# APMAP (Adipocyte plasma membrane associated protein) in Canis lupus [E2RPE9]

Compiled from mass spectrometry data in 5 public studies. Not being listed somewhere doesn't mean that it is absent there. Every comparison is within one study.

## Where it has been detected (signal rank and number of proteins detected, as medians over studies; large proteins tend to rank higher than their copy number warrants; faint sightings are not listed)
- MDCK cells (Canis lupus familiaris with Influenza A virus) — #800 of 1300 (1 study)
- SI-6 cells (Canis lupus familiaris with Influenza A virus) — #880 of 1300 (1 study)
- endothelial colony-forming cells — #2300 of 7200 (1 study)
- mammary tumor — #1300 of 2000 (1 study)

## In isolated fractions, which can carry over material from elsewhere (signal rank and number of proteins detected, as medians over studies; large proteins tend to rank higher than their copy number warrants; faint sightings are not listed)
- duodenum, mucus — #530 of 3300 (1 study)
- proximal colon, mucus — #530 of 3200 (1 study)
- distal colon, mucus — #590 of 3600 (1 study)
- cecum, mucus — #520 of 2700 (1 study)
- jejunum, mucus — #610 of 3500 (1 study)
- ileum, mucus — #610 of 3100 (1 study)

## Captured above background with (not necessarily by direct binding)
- claudin 1 pull-down vs GFP alone [anti-GFP pull-downs from MDCK-C7 cells expressing tagged human claudins or GFP]: 7.4-fold (n=4)
- claudin 10b pull-down vs GFP alone [anti-GFP pull-downs from MDCK-C7 cells expressing tagged human claudins or GFP]: 3.4-fold (n=4)
- claudin 11 pull-down vs GFP alone [anti-GFP pull-downs from MDCK-C7 cells expressing tagged human claudins or GFP]: 2.2-fold (n=4)
- claudin 12 pull-down vs GFP alone [anti-GFP pull-downs from MDCK-C7 cells expressing tagged human claudins or GFP]: 4.3-fold (n=4); this study has 5 more such comparisons